Proteome of mock-infected primary human renal proximal tubule epithelial cells at 24 hours [1-269 of 7532]

Primary human renal proximal tubule epithelial cells, a main target of BK polyomavirus in the kidney, were grown in renal epithelial growth medium and mock infected. They were harvested after 24 hours to serve as uninfected controls for an infection time course. Whole-cell proteins were measured by tandem mass tag labelling with MS3 quantification.

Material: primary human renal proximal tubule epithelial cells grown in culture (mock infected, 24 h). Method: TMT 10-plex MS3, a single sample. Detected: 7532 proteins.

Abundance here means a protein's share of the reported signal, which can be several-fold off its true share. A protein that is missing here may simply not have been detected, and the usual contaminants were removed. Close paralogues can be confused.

| Rank | Symbol | Protein id | Protein name | Amount (%) |
| --- | --- | --- | --- | --- |
| 1 | AHNAK | Q09666 | Neuroblast differentiation-associated protein AHNAK | 1.2 |
| 2 | PLEC | Q15149 | Plectin | 0.58 |
| 3 | MYH9 | P35579 | Myosin-9 | 0.57 |
| 4 | VIM | P08670 | Vimentin | 0.47 |
| 5 | TLN1 | Q9Y490 | Talin-1 | 0.4 |
| 6 | FLNA | P21333 | Filamin-A | 0.39 |
| 7 | DYNC1H1 | Q14204 | Cytoplasmic dynein 1 heavy chain 1 | 0.32 |
| 8 | VCL | P18206 | Vinculin | 0.31 |
| 9 | PKM | P14618 | Pyruvate kinase PKM | 0.31 |
| 10 | FLNB | O75369 | Filamin-B | 0.3 |
| 11 | ENO1 | P06733 | Alpha-enolase | 0.3 |
| 12 | EEF2 | P13639 | Elongation factor 2 | 0.3 |
| 13 | SPTAN1 | Q13813 | Spectrin alpha chain, non-erythrocytic 1 | 0.27 |
| 14 | SPTBN1 | Q01082 | Spectrin beta chain, non-erythrocytic 1 | 0.27 |
| 15 | HSP90AA1 | P07900 | Heat shock protein HSP 90-alpha | 0.26 |
| 16 | HSPD1 | P10809 | 60 kDa heat shock protein, mitochondrial | 0.26 |
| 17 | ACTA2 | P62736 | Actin, aortic smooth muscle | 0.23 |
| 18 | EEF1A1 | P68104 | Elongation factor 1-alpha 1 | 0.23 |
| 19 | TUBA1C | F5H5D3 | Tubulin alpha-1C chain | 0.23 |
| 20 | CALR | P27797 | Calreticulin | 0.21 |
| 21 | GAPDH | P04406 | Glyceraldehyde-3-phosphate dehydrogenase | 0.2 |
| 22 | IQGAP1 | P46940 | Ras GTPase-activating-like protein IQGAP1 | 0.2 |
| 23 | TGM2 | P21980 | Protein-glutamine gamma-glutamyltransferase 2 | 0.2 |
| 24 | MACF1 | H3BQK9 | Microtubule-actin cross-linking factor 1, isoforms 1/2/3/5 | 0.2 |
| 25 | ANPEP | P15144 | Aminopeptidase N | 0.2 |
| 26 | MAP4 | E7EVA0 | Microtubule-associated protein 4 | 0.2 |
| 27 | TUBB3 | Q13509 | Tubulin beta-3 chain | 0.19 |
| 28 | ACLY | P53396 | ATP-citrate synthase | 0.19 |
| 29 | PRKDC | P78527 | DNA-dependent protein kinase catalytic subunit | 0.18 |
| 30 | HSPA8 | P11142 | Heat shock cognate 71 kDa protein | 0.18 |
| 31 | MYH10 | P35580 | Myosin-10 | 0.18 |
| 32 | HSP90B1 | P14625 | Endoplasmin | 0.17 |
| 33 | HSPA5 | P11021 | Endoplasmic reticulum chaperone BiP | 0.17 |
| 34 | PGK1 | P00558 | Phosphoglycerate kinase 1 | 0.17 |
| 35 | HSP90AB1 | P08238 | Heat shock protein HSP 90-beta | 0.16 |
| 36 | EPRS1 | P07814 | Bifunctional glutamate/proline--tRNA ligase | 0.16 |
| 37 | HNRNPM | P52272 | Heterogeneous nuclear ribonucleoprotein M | 0.16 |
| 38 | FN1 | P02751 | Fibronectin | 0.16 |
| 39 | EZR | P15311 | Ezrin | 0.16 |
| 40 | CLTC | Q00610 | Clathrin heavy chain 1 | 0.16 |
| 41 | AKAP12 | Q02952 | A-kinase anchor protein 12 | 0.15 |
| 42 | HSPA9 | P38646 | Stress-70 protein, mitochondrial | 0.14 |
| 43 | ACTN4 | O43707 | Alpha-actinin-4 | 0.14 |
| 44 | TAGLN2 | P37802 | Transgelin-2 | 0.14 |
| 45 | CCT8 | P50990 | T-complex protein 1 subunit theta | 0.14 |
| 46 | SYNE2 | Q8WXH0 | Nesprin-2 | 0.14 |
| 47 | LDHA | P00338 | L-lactate dehydrogenase A chain | 0.14 |
| 48 | MSN | P26038 | Moesin | 0.13 |
| 49 | ACTN1 | P12814 | Alpha-actinin-1 | 0.13 |
| 50 | EIF3A | Q14152 | Eukaryotic translation initiation factor 3 subunit A | 0.13 |
| 51 | RANBP2 | P49792 | E3 SUMO-protein ligase RanBP2 | 0.13 |
| 52 | LMNA | P02545 | Prelamin-A/C | 0.13 |
| 53 | TNC | P24821 | Tenascin | 0.13 |
| 54 | CCT2 | P78371 | T-complex protein 1 subunit beta | 0.12 |
| 55 | P4HB | P07237 | Protein disulfide-isomerase | 0.12 |
| 56 | LRPPRC | P42704 | Leucine-rich PPR motif-containing protein, mitochondrial | 0.12 |
| 57 | TUBB4B | P68371 | Tubulin beta-4B chain | 0.12 |
| 58 | ANXA6 | P08133 | Annexin A6 | 0.12 |
| 59 | ALDOA | P04075 | Fructose-bisphosphate aldolase A | 0.12 |
| 60 | CCT5 | P48643 | T-complex protein 1 subunit epsilon | 0.12 |
| 61 | RRBP1 | Q9P2E9 | Ribosome-binding protein 1 | 0.11 |
| 62 | PDIA4 | P13667 | Protein disulfide-isomerase A4 | 0.11 |
| 63 | VCP | P55072 | Transitional endoplasmic reticulum ATPase | 0.11 |
| 64 | MAP1B | P46821 | Microtubule-associated protein 1B | 0.11 |
| 65 | GCN1 | Q92616 | Stalled ribosome sensor GCN1 | 0.11 |
| 66 | ITGB1 | P05556 | Integrin beta-1 | 0.11 |
| 67 | COPA | P53621 | Coatomer subunit alpha | 0.11 |
| 68 | TPR | P12270 | Nucleoprotein TPR | 0.11 |
| 69 | PA2G4 | Q9UQ80 | Proliferation-associated protein 2G4 | 0.11 |
| 70 | CNDP2 | Q96KP4 | Cytosolic non-specific dipeptidase | 0.11 |
| 71 | AHNAK2 | Q8IVF2 | Protein AHNAK2 | 0.11 |
| 72 | ATP5F1A | P25705 | ATP synthase F(1) complex subunit alpha, mitochondrial | 0.11 |
| 73 | MKI67 | P46013 | Proliferation marker protein Ki-67 | 0.1 |
| 74 | CAST | P20810 | Calpastatin | 0.1 |
| 75 | TPM1 | Q6ZN40 | Tropomyosin alpha-1 chain | 0.1 |
| 76 | FLNC | Q14315 | Filamin-C | 0.1 |
| 77 | HSPA4 | P34932 | Heat shock 70 kDa protein 4 | 0.1 |
| 78 | CCT6A | P40227 | T-complex protein 1 subunit zeta | 0.1 |
| 79 | STIP1 | P31948 | Stress-induced-phosphoprotein 1 | 0.1 |
| 80 | PSMD1 | Q99460 | 26S proteasome non-ATPase regulatory subunit 1 | 0.1 |
| 81 | EIF4G1 | Q04637 | Eukaryotic translation initiation factor 4 gamma 1 | 0.1 |
| 82 | ITGAV | P06756 | Integrin alpha-V | 0.099 |
| 83 | MVP | Q14764 | Major vault protein | 0.099 |
| 84 | POTEE | Q6S8J3 | POTE ankyrin domain family member E | 0.098 |
| 85 | PYGB | P11216 | Glycogen phosphorylase, brain form | 0.098 |
| 86 | FASN | P49327 | Fatty acid synthase | 0.097 |
| 87 | NPM1 | P06748 | Nucleophosmin | 0.097 |
| 88 | HIST1H2BN | U3KQK0 | Histone H2B type 1-N | 0.097 |
| 89 | PRDX1 | Q06830 | Peroxiredoxin-1 | 0.097 |
| 90 | HDLBP | Q00341 | Vigilin | 0.096 |
| 91 | ANXA5 | P08758 | Annexin A5 | 0.095 |
| 92 | GPI | P06744 | Glucose-6-phosphate isomerase | 0.094 |
| 93 | PFN1 | P07737 | Profilin-1 | 0.094 |
| 94 | ILF3 | Q12906 | Interleukin enhancer-binding factor 3 | 0.093 |
| 95 | RPL5 | P46777 | Large ribosomal subunit protein uL18 | 0.093 |
| 96 | H4C1 | P62805 | Histone H4 | 0.093 |
| 97 | HNRNPA1 | P09651 | Heterogeneous nuclear ribonucleoprotein A1 | 0.093 |
| 98 | SEPTIN9 | Q9UHD8 | Septin-9 | 0.093 |
| 99 | CANX | P27824 | Calnexin | 0.091 |
| 100 | CCT3 | P49368 | T-complex protein 1 subunit gamma | 0.09 |
| 101 | TKT | P29401 | Transketolase | 0.089 |
| 102 | TGFBI | Q15582 | Transforming growth factor-beta-induced protein ig-h3 | 0.089 |
| 103 | PDIA3 | P30101 | Protein disulfide-isomerase A3 | 0.088 |
| 104 | CKAP5 | Q14008 | Cytoskeleton-associated protein 5 | 0.088 |
| 105 | ATIC | P31939 | Bifunctional purine biosynthesis protein ATIC | 0.087 |
| 106 | CFL1 | E9PK25 | Cofilin-1 | 0.087 |
| 107 | CAP1 | Q01518 | Adenylyl cyclase-associated protein 1 | 0.087 |
| 108 | ESYT1 | Q9BSJ8 | Extended synaptotagmin-1 | 0.087 |
| 109 | LDHB | P07195 | L-lactate dehydrogenase B chain | 0.086 |
| 110 | TUBA1B | P68363 | Tubulin alpha-1B chain | 0.086 |
| 111 | ATP5F1B | P06576 | ATP synthase F(1) complex subunit beta, mitochondrial | 0.086 |
| 112 | SFPQ | P23246 | Splicing factor, proline- and glutamine-rich | 0.086 |
| 113 | HUWE1 | Q7Z6Z7 | E3 ubiquitin-protein ligase HUWE1 | 0.085 |
| 114 | TLN2 | Q9Y4G6 | Talin-2 | 0.085 |
| 115 | EEF1A2 | Q05639 | Elongation factor 1-alpha 2 | 0.084 |
| 116 | CNN3 | Q15417 | Calponin-3 | 0.084 |
| 117 | ANXA1 | P04083 | Annexin A1 | 0.083 |
| 118 | DHX9 | Q08211 | ATP-dependent RNA helicase A | 0.083 |
| 119 | DCTN1 | Q14203 | Dynactin subunit 1 | 0.083 |
| 120 | YWHAE | P62258 | 14-3-3 protein epsilon | 0.082 |
| 121 | KTN1 | Q86UP2 | Kinectin | 0.082 |
| 122 | XRCC5 | P13010 | X-ray repair cross-complementing protein 5 | 0.082 |
| 123 | CCT4 | P50991 | T-complex protein 1 subunit delta | 0.082 |
| 124 | RPL3 | P39023 | Large ribosomal subunit protein uL3 | 0.082 |
| 125 | CCT7 | Q99832 | T-complex protein 1 subunit eta | 0.082 |
| 126 | AARS1 | P49588 | Alanine--tRNA ligase, cytoplasmic | 0.081 |
| 127 | RNF213 | Q63HN8 | E3 ubiquitin-protein ligase RNF213 | 0.081 |
| 128 | PFKP | Q01813 | ATP-dependent 6-phosphofructokinase, platelet type | 0.08 |
| 129 | IMMT | Q16891 | MICOS complex subunit MIC60 | 0.08 |
| 130 | PPIA | P62937 | Peptidyl-prolyl cis-trans isomerase A | 0.079 |
| 131 | TPI1 | P60174 | Triosephosphate isomerase | 0.078 |
| 132 | XRCC6 | P12956 | X-ray repair cross-complementing protein 6 | 0.078 |
| 133 | PSMD2 | Q13200 | 26S proteasome non-ATPase regulatory subunit 2 | 0.078 |
| 134 | UBR4 | Q5T4S7 | E3 ubiquitin-protein ligase UBR4 | 0.078 |
| 135 | NAA15 | Q9BXJ9 | N-alpha-acetyltransferase 15, NatA auxiliary subunit | 0.077 |
| 136 | NCL | P19338 | Nucleolin | 0.077 |
| 137 | UBA1 | P22314 | Ubiquitin-like modifier-activating enzyme 1 | 0.077 |
| 138 | RPS3 | P23396 | Small ribosomal subunit protein uS3 | 0.077 |
| 139 | NME1-NME2 | Q32Q12 | Nucleoside diphosphate kinase | 0.076 |
| 140 | HNRNPA2B1 | P22626 | Heterogeneous nuclear ribonucleoproteins A2/B1 | 0.076 |
| 141 | CD44 | P16070 | CD44 antigen | 0.076 |
| 142 | IARS1 | P41252 | Isoleucine--tRNA ligase, cytoplasmic | 0.076 |
| 143 | ATP1A1 | P05023 | Sodium/potassium-transporting ATPase subunit alpha-1 | 0.075 |
| 144 | MATR3 | A8MXP9 | Matrin-3 | 0.075 |
| 145 | ATP5F1C | P36542 | ATP synthase F(1) complex subunit gamma, mitochondrial | 0.075 |
| 146 | IGF2R | P11717 | Cation-independent mannose-6-phosphate receptor | 0.074 |
| 147 | NPEPPS | P55786 | Puromycin-sensitive aminopeptidase | 0.074 |
| 148 | FKBP4 | Q02790 | Peptidyl-prolyl cis-trans isomerase FKBP4 | 0.074 |
| 149 | SCEL | O95171 | Sciellin | 0.074 |
| 150 | LARS1 | Q9P2J5 | Leucine--tRNA ligase, cytoplasmic | 0.074 |
| 151 | GOLGB1 | Q14789 | Golgin subfamily B member 1 | 0.073 |
| 152 | EPB41L2 | O43491 | Band 4.1-like protein 2 | 0.073 |
| 153 | HNRNPU | Q00839 | Heterogeneous nuclear ribonucleoprotein U | 0.073 |
| 154 | PRRC2C | Q9Y520 | Protein PRRC2C | 0.073 |
| 155 | PRPF8 | Q6P2Q9 | Pre-mRNA-processing-splicing factor 8 | 0.071 |
| 156 | ACTB | P60709 | Actin, cytoplasmic 1 | 0.071 |
| 157 | UTRN | P46939 | Utrophin | 0.07 |
| 158 | PABPC4 | Q13310 | Polyadenylate-binding protein 4 | 0.07 |
| 159 | SMC1A | Q14683 | Structural maintenance of chromosomes protein 1A | 0.07 |
| 160 | HADHA | P40939 | Trifunctional enzyme subunit alpha, mitochondrial | 0.07 |
| 161 | SND1 | Q7KZF4 | Staphylococcal nuclease domain-containing protein 1 | 0.07 |
| 162 | COPB2 | P35606 | Coatomer subunit beta' | 0.069 |
| 163 | LGALS1 | P09382 | Galectin-1 | 0.069 |
| 164 | MTHFD1 | F5H2F4 | C-1-tetrahydrofolate synthase, cytoplasmic | 0.069 |
| 165 | GLDC | P23378 | Glycine dehydrogenase (decarboxylating), mitochondrial | 0.069 |
| 166 | HNRNPL | P14866 | Heterogeneous nuclear ribonucleoprotein L | 0.068 |
| 167 | LAMC1 | P11047 | Laminin subunit gamma-1 | 0.068 |
| 168 | PCNA | P12004 | Proliferating cell nuclear antigen | 0.068 |
| 169 | RPS2 | P15880 | Small ribosomal subunit protein uS5 | 0.068 |
| 170 | TARS1 | P26639 | Threonine--tRNA ligase 1, cytoplasmic | 0.068 |
| 171 | GLG1 | Q92896 | Golgi apparatus protein 1 | 0.067 |
| 172 | THBS1 | P07996 | Thrombospondin-1 | 0.067 |
| 173 | NUMA1 | Q14980 | Nuclear mitotic apparatus protein 1 | 0.067 |
| 174 | RPS3A | P61247 | Small ribosomal subunit protein eS1 | 0.067 |
| 175 | NONO | Q15233 | Non-POU domain-containing octamer-binding protein | 0.067 |
| 176 | GARS1 | P41250 | Glycine--tRNA ligase | 0.067 |
| 177 | VPS13C | Q709C8 | Intermembrane lipid transfer protein VPS13C | 0.067 |
| 178 | YWHAZ | P63104 | 14-3-3 protein zeta/delta | 0.066 |
| 179 | COPB1 | P53618 | Coatomer subunit beta | 0.065 |
| 180 | NASP | P49321 | Nuclear autoantigenic sperm protein | 0.065 |
| 181 | CAD | P27708 | Multifunctional protein CAD | 0.065 |
| 182 | COPG1 | Q9Y678 | Coatomer subunit gamma-1 | 0.065 |
| 183 | PLCB4 | Q15147 | 1-phosphatidylinositol 4,5-bisphosphate phosphodiesterase beta-4 | 0.065 |
| 184 | GART | P22102 | Trifunctional purine biosynthetic protein adenosine-3 | 0.064 |
| 185 | VARS1 | P26640 | Valine--tRNA ligase | 0.064 |
| 186 | AIFM1 | O95831 | Apoptosis-inducing factor 1, mitochondrial | 0.064 |
| 187 | HNRNPK | P61978 | Heterogeneous nuclear ribonucleoprotein K | 0.064 |
| 188 | CORO1C | Q9ULV4 | Coronin-1C | 0.063 |
| 189 | PGAM1 | P18669 | Phosphoglycerate mutase 1 | 0.063 |
| 190 | TJP1 | G3V1L9 | Tight junction protein ZO-1 | 0.063 |
| 191 | PPFIBP1 | Q86W92 | Liprin-beta-1 | 0.063 |
| 192 | RPS10 | P46783 | Small ribosomal subunit protein eS10 | 0.063 |
| 193 | EIF5B | O60841 | Eukaryotic translation initiation factor 5B | 0.062 |
| 194 | RPS27A | P62979 | Ubiquitin-ribosomal protein eS31 fusion protein | 0.062 |
| 195 | LAMB1 | G3XAI2 | Laminin subunit beta-1 | 0.061 |
| 196 | NNMT | P40261 | Nicotinamide N-methyltransferase | 0.061 |
| 197 | HADHB | P55084 | Trifunctional enzyme subunit beta, mitochondrial | 0.061 |
| 198 | RARS1 | P54136 | Arginine--tRNA ligase, cytoplasmic | 0.061 |
| 199 | PLS3 | P13797 | Plastin-3 | 0.061 |
| 200 | PARP4 | Q9UKK3 | Protein mono-ADP-ribosyltransferase PARP4 | 0.061 |
| 201 | PDHA1 | P08559 | Pyruvate dehydrogenase E1 component subunit alpha, somatic form, mitochondrial | 0.061 |
| 202 | SERPINE1 | P05121 | Plasminogen activator inhibitor 1 | 0.061 |
| 203 | ACADVL | P49748 | Very long-chain specific acyl-CoA dehydrogenase, mitochondrial | 0.06 |
| 204 | TJP2 | Q9UDY2 | Tight junction protein 2 | 0.06 |
| 205 | PARP1 | P09874 | Poly [ADP-ribose] polymerase 1 | 0.059 |
| 206 | MYLK | Q15746 | Myosin light chain kinase, smooth muscle | 0.059 |
| 207 | EEA1 | Q15075 | Early endosome antigen 1 | 0.059 |
| 208 | SF3B1 | O75533 | Splicing factor 3B subunit 1 | 0.059 |
| 209 | USP9X | Q93008 | Ubiquitin carboxyl-terminal hydrolase 9X | 0.058 |
| 210 | PSMD14 | O00487 | 26S proteasome non-ATPase regulatory subunit 14 | 0.058 |
| 211 | OPTN | Q96CV9 | Optineurin | 0.058 |
| 212 | TCP1 | P17987 | T-complex protein 1 subunit alpha | 0.058 |
| 213 | TPT1 | Q5W0H4 | Translationally-controlled tumor protein | 0.058 |
| 214 | CSDE1 | O75534 | Cold shock domain-containing protein E1 | 0.058 |
| 215 | EEF1D | E9PRY8 | Elongation factor 1-delta | 0.057 |
| 216 | PYGL | P06737 | Glycogen phosphorylase, liver form | 0.057 |
| 217 | EIF4A1 | P60842 | Eukaryotic initiation factor 4A-I | 0.057 |
| 218 | DHX15 | O43143 | ATP-dependent RNA helicase DHX15 | 0.057 |
| 219 | SNRNP200 | O75643 | U5 small nuclear ribonucleoprotein 200 kDa helicase | 0.057 |
| 220 | TNKS1BP1 | Q9C0C2 | 182 kDa tankyrase-1-binding protein | 0.056 |
| 221 | PSMC3 | P17980 | 26S proteasome regulatory subunit 6A | 0.056 |
| 222 | AK2 | P54819 | Adenylate kinase 2, mitochondrial | 0.056 |
| 223 | GSN | P06396 | Gelsolin | 0.056 |
| 224 | GOLGA4 | Q13439 | Golgin subfamily A member 4 | 0.056 |
| 225 | PDCD6IP | Q8WUM4 | Programmed cell death 6-interacting protein | 0.056 |
| 226 | CHD4 | Q14839 | Chromodomain-helicase-DNA-binding protein 4 | 0.056 |
| 227 | TRIM28 | Q13263 | Transcription intermediary factor 1-beta | 0.056 |
| 228 | ITPR3 | Q14573 | Inositol 1,4,5-trisphosphate-gated calcium channel ITPR3 | 0.056 |
| 229 | HNRNPA3 | P51991 | Heterogeneous nuclear ribonucleoprotein A3 | 0.056 |
| 230 | RAI14 | Q9P0K7 | Ankycorbin | 0.056 |
| 231 | RPL4 | P36578 | Large ribosomal subunit protein uL4 | 0.055 |
| 232 | LAMA5 | O15230 | Laminin subunit alpha-5 | 0.055 |
| 233 | H3C1 | P68431 | Histone H3.1 | 0.055 |
| 234 | IPO5 | O00410 | Importin-5 | 0.055 |
| 235 | FLII | Q13045 | Protein flightless-1 homolog | 0.055 |
| 236 | USP7 | Q93009 | Ubiquitin carboxyl-terminal hydrolase 7 | 0.054 |
| 237 | HNRNPUL2 | Q1KMD3 | Heterogeneous nuclear ribonucleoprotein U-like protein 2 | 0.054 |
| 238 | IDH1 | O75874 | Isocitrate dehydrogenase [NADP] cytoplasmic | 0.054 |
| 239 | CLIC1 | O00299 | Chloride intracellular channel protein 1 | 0.054 |
| 240 | SYNCRIP | O60506 | Heterogeneous nuclear ribonucleoprotein Q | 0.054 |
| 241 | ANXA4 | P09525 | Annexin A4 | 0.054 |
| 242 | NIBAN1 | Q9BZQ8 | Protein Niban 1 | 0.053 |
| 243 | PSMC5 | P62195 | 26S proteasome regulatory subunit 8 | 0.053 |
| 244 | DPYSL2 | Q16555 | Dihydropyrimidinase-related protein 2 | 0.053 |
| 245 | S100A11 | P31949 | Protein S100-A11 | 0.053 |
| 246 | ECHS1 | P30084 | Enoyl-CoA hydratase, mitochondrial | 0.052 |
| 247 | ACSL1 | P33121 | Long-chain-fatty-acid--CoA ligase 1 | 0.052 |
| 248 | EIF4B | E7EX17 | Eukaryotic translation initiation factor 4B | 0.052 |
| 249 | EIF3B | P55884 | Eukaryotic translation initiation factor 3 subunit B | 0.052 |
| 250 | CAND1 | Q86VP6 | Cullin-associated NEDD8-dissociated protein 1 | 0.052 |
| 251 | HYOU1 | Q9Y4L1 | Hypoxia up-regulated protein 1 | 0.052 |
| 252 | FABP5 | Q01469 | Fatty acid-binding protein 5 | 0.052 |
| 253 | S100A6 | P06703 | Protein S100-A6 | 0.052 |
| 254 | PSMC1 | P62191 | 26S proteasome regulatory subunit 4 | 0.052 |
| 255 | MDH1 | P40925 | Malate dehydrogenase, cytoplasmic | 0.052 |
| 256 | TMED2 | Q15363 | Transmembrane emp24 domain-containing protein 2 | 0.052 |
| 257 | PSMD12 | O00232 | 26S proteasome non-ATPase regulatory subunit 12 | 0.052 |
| 258 | GLRX3 | O76003 | Glutaredoxin-3 | 0.051 |
| 259 | CALD1 | Q05682 | Caldesmon | 0.051 |
| 260 | TUFM | P49411 | Elongation factor Tu, mitochondrial | 0.051 |
| 261 | SERPINE2 | P07093 | Glia-derived nexin | 0.051 |
| 262 | HKDC1 | Q2TB90 | Hexokinase HKDC1 | 0.051 |
| 263 | TPM3 | P06753 | Tropomyosin alpha-3 chain | 0.051 |
| 264 | KPNB1 | Q14974 | Importin subunit beta-1 | 0.051 |
| 265 | SF3B2 | Q13435 | Splicing factor 3B subunit 2 | 0.05 |
| 266 | ANXA2 | P07355 | Annexin A2 | 0.05 |
| 267 | MDH2 | P40926 | Malate dehydrogenase, mitochondrial | 0.05 |
| 268 | SVIL | O95425 | Supervillin | 0.05 |
| 269 | PGD | P52209 | 6-phosphogluconate dehydrogenase, decarboxylating | 0.05 |

Aminopeptidase N (ANPEP), a brush-border enzyme typical of proximal tubule cells, ranks among the most abundant proteins. Vimentin, fibronectin, transglutaminase 2 and focal-adhesion proteins such as talin and vinculin are also high, reflecting the partly mesenchymal character that tubule cells often take on in culture.